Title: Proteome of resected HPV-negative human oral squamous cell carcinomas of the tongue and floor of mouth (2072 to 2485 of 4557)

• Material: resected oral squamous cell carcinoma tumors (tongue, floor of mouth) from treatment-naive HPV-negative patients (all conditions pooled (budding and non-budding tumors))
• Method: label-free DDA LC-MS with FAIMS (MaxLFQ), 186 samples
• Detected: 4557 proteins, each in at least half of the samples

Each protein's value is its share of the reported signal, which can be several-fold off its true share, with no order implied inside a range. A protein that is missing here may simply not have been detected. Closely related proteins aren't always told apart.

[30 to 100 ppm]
Gene name	Protein name
AASDHPPT	L-aminoadipate-semialdehyde dehydrogenase-phosphopantetheinyl transferase
ABCD3	ATP-binding cassette sub-family D member 3
ABLIM1	Actin-binding LIM protein 1
ACBD3	Golgi resident protein GCP60
ACOT1	Acyl-coenzyme A thioesterase 1
ACP5	Tartrate-resistant acid phosphatase type 5
ACTR1B	Beta-centractin
ADK	Adenosine kinase
ADPRS	ADP-ribosylhydrolase ARH3
AFDN	Afadin
AFG3L2	Mitochondrial inner membrane m-AAA protease component AFG3L2
AGTRAP	Type-1 angiotensin II receptor-associated protein
ANKFY1	Rabankyrin-5
AP1M1	AP-1 complex subunit mu-1
AP1S1	AP-1 complex subunit sigma-1A
APOA2	Apolipoprotein A-II
APOL1	Apolipoprotein L1
APP	Amyloid-beta precursor protein
ARAP1	Arf-GAP with Rho-GAP domain, ANK repeat and PH domain-containing protein 1
ARF6	ADP-ribosylation factor 6
ARFGAP1	ADP-ribosylation factor GTPase-activating protein 1
ARHGEF2	Rho guanine nucleotide exchange factor 2
ARID1A	AT-rich interactive domain-containing protein 1A
ARL6IP1	ADP-ribosylation factor-like protein 6-interacting protein 1
ASCC1	Activating signal cointegrator 1 complex subunit 1
ASH2L	Set1/Ash2 histone methyltransferase complex subunit ASH2
ATP2A1	Sarcoplasmic/endoplasmic reticulum calcium ATPase 1
ATP5PF	ATP synthase peripheral stalk subunit F6, mitochondrial
ATP6V0D1	V-type proton ATPase subunit d 1
ATP6V1H	V-type proton ATPase subunit H
BCLAF1	Bcl-2-associated transcription factor 1
BID	BH3-interacting domain death agonist
BIN1	Myc box-dependent-interacting protein 1
BPNT1	3'(2'),5'-bisphosphate nucleotidase 1
BRIX1	Ribosome biogenesis protein BRX1 homolog
BROX	BRO1 domain-containing protein BROX
C11orf98	Uncharacterized protein C11orf98
C1QA	Complement C1q subcomponent subunit A
C8B	Complement component C8 beta chain
CAB39L	Calcium-binding protein 39-like
CAMP	Cathelicidin antimicrobial peptide
CD5L	CD5 antigen-like
CDC42BPB	Serine/threonine-protein kinase MRCK beta
CDH13	Cadherin-13
CGGBP1	CGG triplet repeat-binding protein 1
CHLSN	Protein cholesin
CHMP4A	Charged multivesicular body protein 4a
CHORDC1	Cysteine and histidine-rich domain-containing protein 1
CIAPIN1	Anamorsin
CKAP5	Cytoskeleton-associated protein 5
CLASP1	CLIP-associating protein 1
CLCA2	Calcium-activated chloride channel regulator 2
CLIC3	Chloride intracellular channel protein 3
CLNS1A	Methylosome subunit pICln
CLUH	Clustered mitochondria protein homolog
COASY	Bifunctional coenzyme A synthase
COPS4	COP9 signalosome complex subunit 4
COPS5	COP9 signalosome complex subunit 5
COPS7A	COP9 signalosome complex subunit 7a
COPZ1	Coatomer subunit zeta-1
CORO7	Coronin-7
CPSF7	Cleavage and polyadenylation specificity factor subunit 7
CRAT	Carnitine O-acetyltransferase
CRK	Adapter molecule crk
CSDE1	Cold shock domain-containing protein E1
CSNK2B	Casein kinase II subunit beta
CWC15	Spliceosome-associated protein CWC15 homolog
CYBA	Cytochrome b-245 light chain
DBT	Lipoamide acyltransferase component of branched-chain alpha-keto acid dehydrogenase complex, mitochondrial
DCTN4	Dynactin subunit 4
DCXR	L-xylulose reductase
DDAH2	Putative hydrolase DDAH2
DDX27	Probable ATP-dependent RNA helicase DDX27
DERL1	Derlin-1
DHCR7	7-dehydrocholesterol reductase
DIP2B	Disco-interacting protein 2 homolog B
DNAJA2	DnaJ homolog subfamily A member 2
DNAJA3	DnaJ homolog subfamily A member 3, mitochondrial
DNAJB4	DnaJ homolog subfamily B member 4
DNAJC13	DnaJ homolog subfamily C member 13
DNAJC7	DnaJ homolog subfamily C member 7
DNMT1	DNA (cytosine-5)-methyltransferase 1
DOCK2	Dedicator of cytokinesis protein 2
DPM1	Dolichol-phosphate mannosyltransferase subunit 1
DRG2	Developmentally-regulated GTP-binding protein 2
DSC1	Desmocollin-1
DTYMK	Thymidylate kinase
DYNC1LI1	Cytoplasmic dynein 1 light intermediate chain 1
EBNA1BP2	Probable rRNA-processing protein EBP2
ECHDC1	Ethylmalonyl-CoA decarboxylase
ECPAS	Proteasome adapter and scaffold protein ECM29
EEF1A2	Elongation factor 1-alpha 2
EEF1E1	Eukaryotic translation elongation factor 1 epsilon-1
EHBP1L1	EH domain-binding protein 1-like protein 1
EIF3F	Eukaryotic translation initiation factor 3 subunit F
EIF4G3	Eukaryotic translation initiation factor 4 gamma 3
ELMO1	Engulfment and cell motility protein 1
ELOB	Elongin-B
EMC2	ER membrane protein complex subunit 2
EMG1	Ribosomal RNA small subunit methyltransferase NEP1
EML3	Echinoderm microtubule-associated protein-like 3
EPB41L3	Band 4.1-like protein 3
EPHA2	Ephrin type-A receptor 2
ERAP2	Endoplasmic reticulum aminopeptidase 2
ETV6	Transcription factor ETV6
EVL	Ena/VASP-like protein
FAF2	FAS-associated factor 2
FAM114A1	Protein NOXP20
FAM162A	Protein FAM162A
FAT2	Protocadherin Fat 2
FBLIM1	Filamin-binding LIM protein 1
FBP1	Fructose-1,6-bisphosphatase 1
FBXO3	F-box only protein 3
FERMT2	Fermitin family homolog 2
FGFBP1	Fibroblast growth factor-binding protein 1
FIS1	Mitochondrial fission 1 protein
FKBP15	FK506-binding protein 15
FMNL1	Formin-like protein 1
FNDC3B	Fibronectin type III domain-containing protein 3B
FOXK1	Forkhead box protein K1
FYTTD1	UAP56-interacting factor
GAK	Cyclin-G-associated kinase
GALNT2	Polypeptide N-acetylgalactosaminyltransferase 2
GAR1	H/ACA ribonucleoprotein complex subunit 1
GBP2	Guanylate-binding protein 2
GBP7	Guanylate-binding protein 7
GGT5	Glutathione hydrolase 5 proenzyme
GLS	Glutaminase kidney isoform, mitochondrial
GLTP	Glycolipid transfer protein
GLYR1	Cytokine-like nuclear factor N-PAC
GNAI1	Guanine nucleotide-binding protein G(i) subunit alpha-1
GNS	N-acetylglucosamine-6-sulfatase
GOLGB1	Golgin subfamily B member 1
GOSR1	Golgi SNAP receptor complex member 1
GRK2	Beta-adrenergic receptor kinase 1
GRWD1	Glutamate-rich WD repeat-containing protein 1
GSTM2	Glutathione S-transferase Mu 2
GTF2F1	General transcription factor IIF subunit 1
GTPBP4	GTP-binding protein 4
H6PD	GDH/6PGL endoplasmic bifunctional protein
HAGH	Hydroxyacylglutathione hydrolase, mitochondrial
HECTD1	E3 ubiquitin-protein ligase HECTD1
HGS	Hepatocyte growth factor-regulated tyrosine kinase substrate
HINT2	Adenosine 5'-monophosphoramidase HINT2
HM13	Signal peptide peptidase
HMGCS1	Hydroxymethylglutaryl-CoA synthase, cytoplasmic
HMOX1	Heme oxygenase 1
HSP90B2P	Putative endoplasmin-like protein
HSPA1L	Heat shock 70 kDa protein 1-like
HSPA4L	Heat shock 70 kDa protein 4L
HSPBP1	Hsp70-binding protein 1
HTATIP2	Protein HTATIP2
HTRA1	Serine protease HTRA1
IDE	Insulin-degrading enzyme
IFI30	Gamma-interferon-inducible lysosomal thiol reductase
IFIT3	Interferon-induced protein with tetratricopeptide repeats 3
IGHD	Immunoglobulin heavy constant delta
IGHV3-49	Immunoglobulin heavy variable 3-49
IGHV4-34	Immunoglobulin heavy variable 4-34
IGKV1D-33	Immunoglobulin kappa variable 1D-33
IGKV2-24	Immunoglobulin kappa variable 2-24
IGKV2-30	Immunoglobulin kappa variable 2-30
IK	Protein Red
IKBIP	Inhibitor of nuclear factor kappa-B kinase-interacting protein
IPO5	Importin-5
ISG15	Ubiquitin-like protein ISG15
ISG20	Interferon-stimulated gene 20 kDa protein
ITGA2	Integrin alpha-2
ITGAM	Integrin alpha-M
ITPA	Inosine triphosphate pyrophosphatase
IVD	Isovaleryl-CoA dehydrogenase, mitochondrial
JUND	Transcription factor JunD
KIAA1217	Sickle tail protein homolog
KLC1	Kinesin light chain 1
KPNA2	Importin subunit alpha-1
KPNA3	Importin subunit alpha-4
KPNA6	Importin subunit alpha-7
KRT77	Keratin, type II cytoskeletal 1b
KRT85	Keratin, type II cuticular Hb5
LAMTOR1	Ragulator complex protein LAMTOR1
LAMTOR4	Ragulator complex protein LAMTOR4
LCLAT1	Lysocardiolipin acyltransferase 1
LCP2	Lymphocyte cytosolic protein 2
LDB3	LIM domain-binding protein 3
LEMD3	Inner nuclear membrane protein Man1
LGALS9	Galectin-9
LGMN	Legumain
LIN7C	Protein lin-7 homolog C
LTBP1	Latent-transforming growth factor beta-binding protein 1
LUC7L3	Luc7-like protein 3
LUZP1	Leucine zipper protein 1
LXN	Latexin
LYAR	Cell growth-regulating nucleolar protein
LYPLA2	Acyl-protein thioesterase 2
MACROD1	ADP-ribose glycohydrolase MACROD1
MAGED2	Melanoma-associated antigen D2
MAN2A1	Alpha-mannosidase 2
MAP1B	Microtubule-associated protein 1B
MAP7	Ensconsin
MBNL1	Muscleblind-like protein 1
MCCC2	Methylcrotonoyl-CoA carboxylase beta chain, mitochondrial
MESD	LRP chaperone MESD
METAP1	Methionine aminopeptidase 1
MKI67	Proliferation marker protein Ki-67
MMAB	Corrinoid adenosyltransferase MMAB
MOV10	Helicase MOV-10
MPRIP	Myosin phosphatase Rho-interacting protein
MRC2	C-type mannose receptor 2
MRPL11	Large ribosomal subunit protein uL11m
MRPL13	Large ribosomal subunit protein uL13m
MRPL17	Large ribosomal subunit protein bL17m
MRPL23	Large ribosomal subunit protein uL23m
MRPL41	Large ribosomal subunit protein mL41
MRPL47	Large ribosomal subunit protein uL29m
MRPS17	Small ribosomal subunit protein uS17m
MRTO4	mRNA turnover protein 4 homolog
MSI2	RNA-binding protein Musashi homolog 2
MTHFS	5-formyltetrahydrofolate cyclo-ligase
MTREX	Exosome RNA helicase MTR4
MUSTN1	Musculoskeletal embryonic nuclear protein 1
MX2	Interferon-induced GTP-binding protein Mx2
MYBBP1A	Myb-binding protein 1A
MYH4	Myosin-4
MYH6	Myosin-6
MYLK	Myosin light chain kinase, smooth muscle
MYO6	Unconventional myosin-VI
MYOM1	Myomesin-1
MYOZ1	Myozenin-1
NAT10	RNA cytidine acetyltransferase
NCF1	Neutrophil cytosol factor 1
NCK1	SH2/SH3 adapter protein NCK1
NCKAP1	Nck-associated protein 1
NDRG2	Protein NDRG2
NDUFA2	NADH dehydrogenase [ubiquinone] 1 alpha subcomplex subunit 2
NDUFA5	NADH dehydrogenase [ubiquinone] 1 alpha subcomplex subunit 5
NDUFA8	NADH dehydrogenase [ubiquinone] 1 alpha subcomplex subunit 8
NDUFB7	NADH dehydrogenase [ubiquinone] 1 beta subcomplex subunit 7
NDUFB9	NADH dehydrogenase [ubiquinone] 1 beta subcomplex subunit 9
NDUFS4	NADH dehydrogenase [ubiquinone] iron-sulfur protein 4, mitochondrial
NEDD4L	E3 ubiquitin-protein ligase NEDD4-like
NENF	Neudesin
NFKB1	Nuclear factor NF-kappa-B p105 subunit
NIT1	Deaminated glutathione amidase
NLN	Neurolysin, mitochondrial
NOC2L	Nucleolar complex protein 2 homolog
NOL6	Nucleolar protein 6
NPC2	NPC intracellular cholesterol transporter 2
NT5E	5'-nucleotidase
NUCB2	Nucleobindin-2
NUDT5	ADP-sugar pyrophosphatase
NUDT9	ADP-ribose pyrophosphatase, mitochondrial
NUP107	Nuclear pore complex protein Nup107
NUP153	Nuclear pore complex protein Nup153
NUP205	Nuclear pore complex protein Nup205
NUP210	Nuclear pore membrane glycoprotein 210
NUP214	Nuclear pore complex protein Nup214
NUP43	Nucleoporin Nup43
NXN	Nucleoredoxin
OGFR	Opioid growth factor receptor
OLFML1	Olfactomedin-like protein 1
OPLAH	5-oxoprolinase
OS9	Protein OS-9
OSBPL3	Oxysterol-binding protein-related protein 3
OSBPL8	Oxysterol-binding protein-related protein 8
OSGEP	tRNA N6-adenosine threonylcarbamoyltransferase
OTUD4	OTU domain-containing protein 4
PAPSS2	Bifunctional 3'-phosphoadenosine 5'-phosphosulfate synthase 2
PARD6G	Partitioning defective 6 homolog gamma
PARP9	Protein mono-ADP-ribosyltransferase PARP9
PARVA	Alpha-parvin
PBDC1	Protein PBDC1
PBXIP1	Pre-B-cell leukemia transcription factor-interacting protein 1
PCCA	Propionyl-CoA carboxylase alpha chain, mitochondrial
PCYOX1	Prenylcysteine oxidase 1
PDPR	Pyruvate dehydrogenase phosphatase regulatory subunit, mitochondrial
PES1	Pescadillo homolog
PFAS	Phosphoribosylformylglycinamidine synthase
PFDN1	Prefoldin subunit 1
PGLYRP1	Peptidoglycan recognition protein 1
PICALM	Phosphatidylinositol-binding clathrin assembly protein
PIGS	GPI-anchor transamidase component PIGS
PIP4K2C	Phosphatidylinositol 5-phosphate 4-kinase type-2 gamma
PITHD1	PITH domain-containing protein 1
PLAA	Phospholipase A-2-activating protein
PLBD1	Phospholipase B-like 1
PLEK	Pleckstrin
PLEKHF2	Pleckstrin homology domain-containing family F member 2
PLPBP	Pyridoxal phosphate homeostasis protein
PNPT1	Polyribonucleotide nucleotidyltransferase 1, mitochondrial
POFUT1	GDP-fucose protein O-fucosyltransferase 1
PON2	Serum paraoxonase/arylesterase 2
PPCS	Phosphopantothenate--cysteine ligase
PPFIA1	Liprin-alpha-1
PPIL1	Peptidyl-prolyl cis-trans isomerase-like 1
PPP2R5A	Serine/threonine-protein phosphatase 2A 56 kDa regulatory subunit alpha isoform
PPP4R1	Serine/threonine-protein phosphatase 4 regulatory subunit 1
PPP5C	Serine/threonine-protein phosphatase 5
PPP6C	Serine/threonine-protein phosphatase 6 catalytic subunit
PRMT5	Protein arginine N-methyltransferase 5
PRP4K	Serine/threonine-protein kinase PRP4 homolog
PRRC1	Protein PRRC1
PRRC2C	Protein PRRC2C
PSMB10	Proteasome subunit beta type-10
PSMB5	Proteasome subunit beta type-5
PSMD14	26S proteasome non-ATPase regulatory subunit 14
PSMD8	26S proteasome non-ATPase regulatory subunit 8
PSME3	Proteasome activator complex subunit 3
PSMG1	Proteasome assembly chaperone 1
PTBP3	Polypyrimidine tract-binding protein 3
PTGR1	Prostaglandin reductase 1
PTPRF	Receptor-type tyrosine-protein phosphatase F
PURB	Transcriptional regulator protein Pur-beta
PYGM	Glycogen phosphorylase, muscle form
QSOX1	Sulfhydryl oxidase 1
RAB3GAP2	Rab3 GTPase-activating protein non-catalytic subunit
RAD21	Double-strand-break repair protein rad21 homolog
RAD23A	UV excision repair protein RAD23 homolog A
RAP1A	Ras-related protein Rap-1A
RBBP7	Histone-binding protein RBBP7
RBMXL1	RNA binding motif protein, X-linked-like-1
RBP4	Retinol-binding protein 4
RCN2	Reticulocalbin-2
RDH11	Retinol dehydrogenase 11
REXO2	Oligoribonuclease, mitochondrial
RFC4	Replication factor C subunit 4
RGS10	Regulator of G-protein signaling 10
RHOT2	Mitochondrial Rho GTPase 2
RNMT	mRNA cap guanine-N(7) methyltransferase
RPS6KA3	Ribosomal protein S6 kinase alpha-3
RRAGA	Ras-related GTP-binding protein A
RRAS	Ras-related protein R-Ras
RRP15	RRP15-like protein
RRS1	Ribosome biogenesis regulatory protein homolog
RTCA	RNA 3'-terminal phosphate cyclase
RTN3	Reticulon-3
S100A13	Protein S100-A13
S100A16	Protein S100-A16
SARG	Specifically androgen-regulated gene protein
SART1	U4/U6.U5 tri-snRNP-associated protein 1
SDCBP	Syntenin-1
SEC23B	Protein transport protein Sec23B
SEC24D	Protein transport protein Sec24D
SELENOF	Selenoprotein F
SEPTIN10	Septin-10
SGTA	Small glutamine-rich tetratricopeptide repeat-containing protein alpha
SLC27A4	Long-chain fatty acid transport protein 4
SLFN5	Schlafen family member 5
SMAP1	Stromal membrane-associated protein 1
SMARCE1	SWI/SNF-related matrix-associated actin-dependent regulator of chromatin subfamily E member 1
SMC4	Structural maintenance of chromosomes protein 4
SNAP23	Synaptosomal-associated protein 23
SNAP29	Synaptosomal-associated protein 29
SNF8	Vacuolar-sorting protein SNF8
SNRPF	Small nuclear ribonucleoprotein F
SNRPGP15	Putative small nuclear ribonucleoprotein G-like protein 15
SNX27	Sorting nexin-27
SORBS2	Sorbin and SH3 domain-containing protein 2
SPINK5	Serine protease inhibitor Kazal-type 5
SPTA1	Spectrin alpha chain, erythrocytic 1
SPTLC1	Serine palmitoyltransferase 1
SRC	Proto-oncogene tyrosine-protein kinase Src
SRI	Sorcin
SRSF11	Serine/arginine-rich splicing factor 11
SRSF4	Serine/arginine-rich splicing factor 4
SSH3	Protein phosphatase Slingshot homolog 3
STAB1	Stabilin-1
STAMBP	STAM-binding protein
STIM1	Stromal interaction molecule 1
STUB1	E3 ubiquitin-protein ligase CHIP
STXBP3	Syntaxin-binding protein 3
SUPT5H	Transcription elongation factor SPT5
SUPT6H	Transcription elongation factor SPT6
SWAP70	Switch-associated protein 70
SYNE2	Nesprin-2
SYNPO	Synaptopodin
TBP	TATA-box-binding protein
TCOF1	Treacle protein
THUMPD1	THUMP domain-containing protein 1
TIMM50	Mitochondrial import inner membrane translocase subunit TIM50
TIMP1	Metalloproteinase inhibitor 1
TMEM263	Transmembrane protein 263
TMEM30A	Cell cycle control protein 50A
TMX4	Thioredoxin-related transmembrane protein 4
TNNC1	Troponin C, slow skeletal and cardiac muscles
TNNC2	Troponin C, skeletal muscle
TNS1	Tensin-1
TOMM34	Mitochondrial import receptor subunit TOM34
TOR1B	Torsin-1B
TP53RK	EKC/KEOPS complex subunit TP53RK
TP63	Tumor protein 63
TRADD	Tumor necrosis factor receptor type 1-associated DEATH domain protein
TRAPPC5	Trafficking protein particle complex subunit 5
TRIM16	Tripartite motif-containing protein 16
TRIM47	E3 ubiquitin-protein ligase TRIM47
TRMT112	Multifunctional methyltransferase subunit TRM112-like protein
TSFM	Elongation factor Ts, mitochondrial
UBE2G1	Ubiquitin-conjugating enzyme E2 G1
UBE2L6	Ubiquitin/ISG15-conjugating enzyme E2 L6
UBE3A	Ubiquitin-protein ligase E3A
UBLCP1	Ubiquitin-like domain-containing CTD phosphatase 1
UBQLN2	Ubiquilin-2
UBXN7	UBX domain-containing protein 7
UMPS	Uridine 5'-monophosphate synthase
UNC119B	Protein unc-119 homolog B
USP10	Ubiquitin carboxyl-terminal hydrolase 10
USP15	Ubiquitin carboxyl-terminal hydrolase 15
USP8	Ubiquitin carboxyl-terminal hydrolase 8
USP9X	Ubiquitin carboxyl-terminal hydrolase 9X
WASHC2A	WASH complex subunit 2A
WASHC5	WASH complex subunit 5
YTHDF3	YTH domain-containing family protein 3
ZC3H14	Zinc finger CCCH domain-containing protein 14
ZMPSTE24	CAAX prenyl protease 1 homolog
ZNF326	DBIRD complex subunit ZNF326